# rsgA (Small ribosomal subunit biogenesis GTPase RsgA) in Proteus mirabilis

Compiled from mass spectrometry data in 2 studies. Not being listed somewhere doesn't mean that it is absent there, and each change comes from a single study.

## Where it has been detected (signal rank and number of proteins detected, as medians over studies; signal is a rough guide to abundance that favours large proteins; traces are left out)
• biofilm (Proteus mirabilis with Escherichia coli)  no. 1300 of 5300 (1 study)
• biofilm (Proteus mirabilis with Escherichia coli with Enterococcus faecalis)  no. 1400 of 5700 (1 study)
• biofilm (Proteus mirabilis with Enterococcus faecalis)  no. 1300 of 5000 (1 study)
• cultured cells  no. 1000 of 1700 (1 study)